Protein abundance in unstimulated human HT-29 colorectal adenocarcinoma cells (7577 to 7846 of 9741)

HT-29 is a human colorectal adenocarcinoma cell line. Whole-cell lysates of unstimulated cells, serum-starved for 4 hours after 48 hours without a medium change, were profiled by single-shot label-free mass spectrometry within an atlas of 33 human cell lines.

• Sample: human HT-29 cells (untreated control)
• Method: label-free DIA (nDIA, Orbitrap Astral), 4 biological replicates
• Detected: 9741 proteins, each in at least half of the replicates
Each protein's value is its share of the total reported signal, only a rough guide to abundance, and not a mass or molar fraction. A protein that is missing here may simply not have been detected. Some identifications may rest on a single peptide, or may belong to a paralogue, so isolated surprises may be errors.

• PIAS1 – E3 SUMO-protein ligase PIAS1: 4.9 ppm
• LGR4 – Leucine-rich repeat-containing G-protein coupled receptor 4: 4.9 ppm
• GNPTAB – N-acetylglucosamine-1-phosphotransferase subunits alpha/beta: 4.9 ppm
• GK – Glycerol kinase: 4.9 ppm
• AKAP7 – A-kinase anchor protein 7 isoform gamma: 4.9 ppm
• ESPL1 – Separin: 4.9 ppm
• MRS2 – Magnesium transporter MRS2 homolog, mitochondrial: 4.9 ppm
• PYURF – Protein preY, mitochondrial: 4.9 ppm
• TMEM87B – Transmembrane protein 87B: 4.9 ppm
• DNAJC12 – DnaJ homolog subfamily C member 12: 4.9 ppm
• MKNK1 – MAP kinase-interacting serine/threonine-protein kinase 1: 4.9 ppm
• LAMC2 – Laminin subunit gamma-2: 4.9 ppm
• OTUD5 – OTU domain-containing protein 5: 4.9 ppm
• PEMT – Phosphatidylethanolamine N-methyltransferase: 4.9 ppm
• SLC39A1 – Zinc transporter ZIP1: 4.9 ppm
• TCP11L2 – T-complex protein 11-like protein 2: 4.8 ppm
• UNC13A – Protein unc-13 homolog A: 4.8 ppm
• EPN3 – Epsin-3: 4.8 ppm
• PROSER1 – Proline and serine-rich protein 1: 4.8 ppm
• MAP3K6 – Mitogen-activated protein kinase kinase kinase 6: 4.8 ppm
• TAPBPL – Tapasin-related protein: 4.8 ppm
• ZNF770 – Zinc finger protein 770: 4.8 ppm
• XAF1 – XIAP-associated factor 1: 4.8 ppm
• MECOM – Histone-lysine N-methyltransferase MECOM: 4.8 ppm
• NRBP2 – Nuclear receptor-binding protein 2: 4.8 ppm
• ABLIM3 – Actin-binding LIM protein 3: 4.8 ppm
• CNEP1R1 – Nuclear envelope phosphatase-regulatory subunit 1: 4.8 ppm
• WDR5B – WD repeat-containing protein 5B: 4.8 ppm
• SIMC1 – SUMO-interacting motif-containing protein 1: 4.8 ppm
• CENPL – Centromere protein L: 4.8 ppm
• ADAMTSL4 – ADAMTS-like protein 4: 4.8 ppm
• PPP1R12B – Protein phosphatase 1 regulatory subunit 12B: 4.8 ppm
• ACY3 – N-acyl-aromatic-L-amino acid amidohydrolase (carboxylate-forming): 4.8 ppm
• GPC6 – Glypican-6: 4.8 ppm
• GATA2 – Endothelial transcription factor GATA-2: 4.8 ppm
• PXDC1 – PX domain-containing protein 1: 4.8 ppm
• SLC25A16 – Solute carrier family 25 member 16: 4.8 ppm
• HOXB6 – Homeobox protein Hox-B6: 4.8 ppm
• TMPRSS2 – Transmembrane protease serine 2: 4.8 ppm
• BACH1 – Transcription regulator protein BACH1: 4.8 ppm
• CLIC5 – Chloride intracellular channel protein 5: 4.8 ppm
• PPP1R16A – Protein phosphatase 1 regulatory subunit 16A: 4.8 ppm
• AXIN1 – Axin-1: 4.8 ppm
• KCTD18 – BTB/POZ domain-containing protein KCTD18: 4.8 ppm
• MFHAS1 – Malignant fibrous histiocytoma-amplified sequence 1: 4.8 ppm
• ORMDL2 – ORM1-like protein 2: 4.8 ppm
• MBIP – MAP3K12-binding inhibitory protein 1: 4.8 ppm
• PGBD3 – PiggyBac transposable element-derived protein 3: 4.7 ppm
• TSC22D3 – TSC22 domain family protein 3: 4.7 ppm
• SMIM13 – Small integral membrane protein 13: 4.7 ppm
• ANAPC15 – Anaphase-promoting complex subunit 15: 4.7 ppm
• COMMD6 – COMM domain-containing protein 6: 4.7 ppm
• PLIN2 – Perilipin-2: 4.7 ppm
• CERS5 – Ceramide synthase 5: 4.7 ppm
• USP37 – Ubiquitin carboxyl-terminal hydrolase 37: 4.7 ppm
• THAP4 – Peroxynitrite isomerase THAP4: 4.7 ppm
• ETS2 – Protein C-ets-2: 4.7 ppm
• TSTD2 – Thiosulfate sulfurtransferase/rhodanese-like domain-containing protein 2: 4.7 ppm
• FDX2 – Ferredoxin-2, mitochondrial: 4.7 ppm
• ACAD11 – Acyl-CoA dehydrogenase family member 11: 4.7 ppm
• SMTN – Smoothelin: 4.7 ppm
• SNX14 – Sorting nexin-14: 4.7 ppm
• AKAP11 – A-kinase anchor protein 11: 4.7 ppm
• SHCBP1 – SHC SH2 domain-binding protein 1: 4.7 ppm
• HOXC10 – Homeobox protein Hox-C10: 4.7 ppm
• CTSV – Cathepsin L2: 4.7 ppm
• MEA1 – Male-enhanced antigen 1: 4.7 ppm
• MED7 – Mediator of RNA polymerase II transcription subunit 7: 4.7 ppm
• BTN2A1 – Butyrophilin subfamily 2 member A1: 4.7 ppm
• SLC12A6 – Solute carrier family 12 member 6: 4.7 ppm
• METTL8 – tRNA N(3)-cytidine methyltransferase METTL8, mitochondrial: 4.7 ppm
• GDPD1 – Lysophospholipase D GDPD1: 4.7 ppm
• IVL – Involucrin: 4.7 ppm
• HLA-DRB1 – HLA class II histocompatibility antigen, DRB1 beta chain: 4.7 ppm, detected in 3 of 4
• TAF1A – TATA box-binding protein-associated factor RNA polymerase I subunit A: 4.7 ppm
• MATN2 – Matrilin-2: 4.7 ppm
• ABRAXAS1 – BRCA1-A complex subunit Abraxas 1: 4.7 ppm
• MTRF1 – Peptide chain release factor 1, mitochondrial: 4.7 ppm
• TWSG1 – Twisted gastrulation protein homolog 1: 4.7 ppm
• JADE1 – Protein Jade-1: 4.7 ppm
• SNAPC1 – snRNA-activating protein complex subunit 1: 4.7 ppm
• KLC3 – Kinesin light chain 3: 4.7 ppm
• PIMREG – Protein PIMREG: 4.7 ppm
• MTURN – Maturin: 4.7 ppm
• TPST2 – Protein-tyrosine sulfotransferase 2: 4.7 ppm
• CYB561D2 – Transmembrane reductase CYB561D2: 4.7 ppm
• LOXL4 – Lysyl oxidase homolog 4: 4.7 ppm
• SPINK1 – Serine protease inhibitor Kazal-type 1: 4.7 ppm
• IFT57 – Intraflagellar transport protein 57 homolog: 4.7 ppm
• BRCA1 – Breast cancer type 1 susceptibility protein: 4.7 ppm
• CCNL2 – Cyclin-L2: 4.7 ppm
• JPH1 – Junctophilin-1: 4.7 ppm
• KAT14 – Cysteine-rich protein 2-binding protein: 4.7 ppm
• SP6 – Transcription factor Sp6: 4.7 ppm
• LARP1B – La-related protein 1B: 4.7 ppm
• SLC26A2 – Sulfate transporter: 4.7 ppm
• ARHGEF38 – Rho guanine nucleotide exchange factor 38: 4.6 ppm
• MED26 – Mediator of RNA polymerase II transcription subunit 26: 4.6 ppm
• NUFIP1 – FMR1-interacting protein NUFIP1: 4.6 ppm
• KLHDC10 – Kelch domain-containing protein 10: 4.6 ppm
• MTMR4 – Phosphatidylinositol-3,5-bisphosphate 3-phosphatase MTMR4: 4.6 ppm
• DCUN1D3 – DCN1-like protein 3: 4.6 ppm
• SLC25A36 – Solute carrier family 25 member 36: 4.6 ppm
• LAMA1 – Laminin subunit alpha-1: 4.6 ppm, detected in 3 of 4
• USP46 – Ubiquitin carboxyl-terminal hydrolase 46: 4.6 ppm
• PLXNA4 – Plexin-A4: 4.6 ppm
• GAS2L1 – GAS2-like protein 1: 4.6 ppm
• MEX3D – RNA-binding protein MEX3D: 4.6 ppm
• GGNBP2 – Gametogenetin-binding protein 2: 4.6 ppm
• TADA2A – Transcriptional adapter 2-alpha: 4.6 ppm
• CFAP410 – Cilia- and flagella-associated protein 410: 4.6 ppm
• KLHL7 – Kelch-like protein 7: 4.6 ppm
• CHML – Rab proteins geranylgeranyltransferase component A 2: 4.6 ppm
• MPP2 – MAGUK p55 subfamily member 2: 4.6 ppm
• ANKH – Mineralization regulator ANKH: 4.6 ppm
• ANKRD39 – Ankyrin repeat domain-containing protein 39: 4.6 ppm
• ZNF417 – Zinc finger protein 417: 4.6 ppm
• SLC25A52 – Mitochondrial nicotinamide adenine dinucleotide transporter SLC25A52: 4.6 ppm
• ADARB1 – Double-stranded RNA-specific editase 1: 4.6 ppm
• TPCN2 – Two pore channel protein 2: 4.6 ppm
• ORMDL3 – ORM1-like protein 3: 4.6 ppm
• KANSL2 – KAT8 regulatory NSL complex subunit 2: 4.6 ppm
• NECTIN1 – Nectin-1: 4.6 ppm
• NRP1 – Neuropilin-1: 4.6 ppm
• AXIN2 – Axin-2: 4.6 ppm
• C6orf120 – UPF0669 protein C6orf120: 4.6 ppm
• RAD51C – DNA repair protein RAD51 homolog 3: 4.6 ppm
• CHPT1 – Cholinephosphotransferase 1: 4.6 ppm
• POTEI – POTE ankyrin domain family member I: 4.6 ppm
• GPATCH11 – G patch domain-containing protein 11: 4.6 ppm
• TLR3 – Toll-like receptor 3: 4.5 ppm
• CBFA2T3 – Protein CBFA2T3: 4.5 ppm, detected in 3 of 4
• ZDHHC7 – Palmitoyltransferase ZDHHC7: 4.5 ppm, detected in 3 of 4
• NR2C1 – Nuclear receptor subfamily 2 group C member 1: 4.5 ppm
• ST3GAL2 – CMP-N-acetylneuraminate-beta-galactosamide-alpha-2,3-sialyltransferase 2: 4.5 ppm
• LAMA3 – Laminin subunit alpha-3: 4.5 ppm
• TPCN1 – Two pore channel protein 1: 4.5 ppm
• TC2N – Tandem C2 domains nuclear protein: 4.5 ppm
• SNX25 – Sorting nexin-25: 4.5 ppm
• CNIH1 – Protein cornichon homolog 1: 4.5 ppm
• OSBPL7 – Oxysterol-binding protein-related protein 7: 4.5 ppm
• KLHL26 – Kelch-like protein 26: 4.5 ppm
• PEX26 – Peroxisome assembly protein 26: 4.5 ppm
• BTBD1 – BTB/POZ domain-containing protein 1: 4.5 ppm
• RBPMS2 – RNA-binding protein with multiple splicing 2: 4.5 ppm
• KAT6A – Histone acetyltransferase KAT6A: 4.5 ppm
• B4GALT5 – Beta-1,4-galactosyltransferase 5: 4.5 ppm
• ZNF580 – Zinc finger protein 580: 4.5 ppm
• PAQR5 – Membrane progestin receptor gamma: 4.5 ppm
• TNRC6A – Trinucleotide repeat-containing gene 6A protein: 4.5 ppm
• FAM120C – Constitutive coactivator of PPAR-gamma-like protein 2: 4.5 ppm
• PRPF40B – Pre-mRNA-processing factor 40 homolog B: 4.5 ppm
• VSIG10 – V-set and immunoglobulin domain-containing protein 10: 4.5 ppm
• PCSK6 – Proprotein convertase subtilisin/kexin type 6: 4.5 ppm
• RAD9A – Cell cycle checkpoint control protein RAD9A: 4.5 ppm
• UBE2E1 – Ubiquitin-conjugating enzyme E2 E1: 4.5 ppm
• PCGF5 – Polycomb group RING finger protein 5: 4.5 ppm
• KIFC3 – Kinesin-like protein KIFC3: 4.5 ppm
• NACC2 – Nucleus accumbens-associated protein 2: 4.5 ppm
• ZNF432 – Zinc finger protein 432: 4.5 ppm
• RAB28 – Ras-related protein Rab-28: 4.5 ppm
• TMEM222 – Transmembrane protein 222: 4.5 ppm
• PTPN13 – Tyrosine-protein phosphatase non-receptor type 13: 4.5 ppm
• MEX3A – RNA-binding protein MEX3A: 4.4 ppm
• FAM161B – Protein FAM161B: 4.4 ppm
• ATL1 – Atlastin-1: 4.4 ppm
• PEX12 – Peroxisome assembly protein 12: 4.4 ppm
• SMIM8 – Small integral membrane protein 8: 4.4 ppm
• ECHDC3 – Enoyl-CoA hydratase domain-containing protein 3, mitochondrial: 4.4 ppm
• STEAP2 – Metalloreductase STEAP2: 4.4 ppm
• TEAD4 – Transcriptional enhancer factor TEF-3: 4.4 ppm
• C2CD2 – C2 domain-containing protein 2: 4.4 ppm
• PRDM15 – PR domain zinc finger protein 15: 4.4 ppm
• SCAPER – S phase cyclin A-associated protein in the endoplasmic reticulum: 4.4 ppm
• CBX6 – Chromobox protein homolog 6: 4.4 ppm
• MDM1 – Nuclear protein MDM1: 4.4 ppm
• DNAJC25 – DnaJ homolog subfamily C member 25: 4.4 ppm
• MIGA2 – Mitoguardin 2: 4.4 ppm
• PRKD3 – Serine/threonine-protein kinase D3: 4.4 ppm
• STK32C – Serine/threonine-protein kinase 32C: 4.4 ppm
• TMCO3 – Transmembrane and coiled-coil domain-containing protein 3: 4.4 ppm
• AP5M1 – AP-5 complex subunit mu-1: 4.4 ppm
• ADAT1 – tRNA-specific adenosine deaminase 1: 4.4 ppm
• MFSD5 – Molybdate-anion transporter: 4.4 ppm
• NET1 – Neuroepithelial cell-transforming gene 1 protein: 4.4 ppm
• ARSA – Arylsulfatase A: 4.4 ppm
• ZNF691 – Zinc finger protein 691: 4.4 ppm
• FBXL6 – F-box/LRR-repeat protein 6: 4.4 ppm
• PLEKHB2 – Pleckstrin homology domain-containing family B member 2: 4.4 ppm
• PDE5A – cGMP-specific 3',5'-cyclic phosphodiesterase: 4.4 ppm
• CCDC102A – Coiled-coil domain-containing protein 102A: 4.4 ppm
• SLC35D2 – Nucleotide sugar transporter SLC35D2: 4.4 ppm
• SEMA4D – Semaphorin-4D: 4.4 ppm
• IQCB1 – IQ calmodulin-binding motif-containing protein 1: 4.4 ppm
• FYN – Tyrosine-protein kinase Fyn: 4.4 ppm
• ADH1C – Alcohol dehydrogenase 1C: 4.4 ppm
• REST – RE1-silencing transcription factor: 4.4 ppm
• CXXC5 – CXXC-type zinc finger protein 5: 4.4 ppm
• SRGAP1 – SLIT-ROBO Rho GTPase-activating protein 1: 4.3 ppm
• KLF16 – Krueppel-like factor 16: 4.3 ppm
• FAM169A – Soluble lamin-associated protein of 75 kDa: 4.3 ppm
• TMEM267 – Transmembrane protein 267: 4.3 ppm
• BORCS8 – BLOC-1-related complex subunit 8: 4.3 ppm
• WWC3 – Protein WWC3: 4.3 ppm
• DLG5 – Disks large homolog 5: 4.3 ppm
• HEXD – Hexosaminidase D: 4.3 ppm
• VAMP4 – Vesicle-associated membrane protein 4: 4.3 ppm
• C9orf40 – Uncharacterized protein C9orf40: 4.3 ppm
• SGSM3 – Small G protein signaling modulator 3: 4.3 ppm
• TMEM128 – Transmembrane protein 128: 4.3 ppm
• MPZL3 – Myelin protein zero-like protein 3: 4.3 ppm
• ASXL1 – Polycomb group protein ASXL1: 4.3 ppm
• NCBP2AS2 – Protein NCBP2AS2: 4.3 ppm
• LYRM1 – LYR motif-containing protein 1: 4.3 ppm
• PRR5 – Proline-rich protein 5: 4.3 ppm
• AFG1L – AFG1-like ATPase: 4.3 ppm
• SSH2 – Protein phosphatase Slingshot homolog 2: 4.3 ppm
• FRAS1 – Extracellular matrix organizing protein FRAS1: 4.3 ppm
• IGFBP2 – Insulin-like growth factor-binding protein 2: 4.3 ppm
• PRR14L – Protein PRR14L: 4.3 ppm
• PARD6A – Partitioning defective 6 homolog alpha: 4.3 ppm
• LFNG – Beta-1,3-N-acetylglucosaminyltransferase lunatic fringe: 4.3 ppm
• UBE2F – NEDD8-conjugating enzyme UBE2F: 4.3 ppm
• ASTE1 – Single-strand DNA endonuclease ASTE1: 4.3 ppm
• TSR2 – Pre-rRNA-processing protein TSR2 homolog: 4.3 ppm
• DENND5B – DENN domain-containing protein 5B: 4.3 ppm
• GNPTG – N-acetylglucosamine-1-phosphotransferase subunit gamma: 4.3 ppm
• NUDT14 – Uridine diphosphate glucose pyrophosphatase NUDT14: 4.3 ppm
• PBX1 – Pre-B-cell leukemia transcription factor 1: 4.3 ppm
• RP9 – Retinitis pigmentosa 9 protein: 4.3 ppm
• B3GNT2 – N-acetyllactosaminide beta-1,3-N-acetylglucosaminyltransferase 2: 4.3 ppm
• CCNDBP1 – Cyclin-D1-binding protein 1: 4.3 ppm
• TMEM254 – Transmembrane protein 254: 4.3 ppm
• SNAPC5 – snRNA-activating protein complex subunit 5: 4.3 ppm, detected in 3 of 4
• BCL2L2 – Bcl-2-like protein 2: 4.3 ppm
• STRIP2 – Striatin-interacting protein 2: 4.3 ppm, detected in 3 of 4
• PDIK1L – Serine/threonine-protein kinase PDIK1L: 4.3 ppm
• CLK4 – Dual specificity protein kinase CLK4: 4.3 ppm
• KLHDC2 – Kelch domain-containing protein 2: 4.3 ppm
• RNLS – Renalase: 4.3 ppm
• HSH2D – Hematopoietic SH2 domain-containing protein: 4.3 ppm
• ARMC5 – Armadillo repeat-containing protein 5: 4.3 ppm
• PAQR4 – Progestin and adipoQ receptor family member 4: 4.3 ppm
• CDR2L – Cerebellar degeneration-related protein 2-like: 4.3 ppm
• FANCA – Fanconi anemia group A protein: 4.3 ppm
• HNF1A – Hepatocyte nuclear factor 1-alpha: 4.3 ppm
• DPY19L4 – Probable C-mannosyltransferase DPY19L4: 4.2 ppm
• LIPG – Endothelial lipase: 4.2 ppm
• HES1 – Transcription factor HES-1: 4.2 ppm
• RNF139 – E3 ubiquitin-protein ligase RNF139: 4.2 ppm
• MEGF8 – Multiple epidermal growth factor-like domains protein 8: 4.2 ppm
• SNX13 – Sorting nexin-13: 4.2 ppm
• POMK – Protein O-mannose kinase: 4.2 ppm
• COQ4 – Ubiquinone biosynthesis protein COQ4 homolog, mitochondrial: 4.2 ppm
• DCBLD1 – Discoidin, CUB and LCCL domain-containing protein 1: 4.2 ppm
• HMGXB3 – HMG domain-containing protein 3: 4.2 ppm
• NDFIP1 – NEDD4 family-interacting protein 1: 4.2 ppm
• BMP1 – Bone morphogenetic protein 1: 4.2 ppm
• YOD1 – Ubiquitin thioesterase OTU1: 4.2 ppm
• TIGD2 – Tigger transposable element-derived protein 2: 4.2 ppm
• ODF2 – Outer dense fiber protein 2: 4.2 ppm
• SLC1A1 – Excitatory amino acid transporter 3: 4.2 ppm
• HIVEP2 – Transcription factor HIVEP2: 4.2 ppm
• KIF18A – Kinesin-like protein KIF18A: 4.2 ppm
• CYLD – Ubiquitin carboxyl-terminal hydrolase CYLD: 4.2 ppm
• COL1A1 – Collagen alpha-1(I) chain: 4.2 ppm, detected in 3 of 4
• C15orf39 – Uncharacterized protein C15orf39: 4.2 ppm
• TSPAN31 – Tetraspanin-31: 4.2 ppm
• ANKRD44 – Serine/threonine-protein phosphatase 6 regulatory ankyrin repeat subunit B: 4.2 ppm
• TGFBR2 – TGF-beta receptor type-2: 4.2 ppm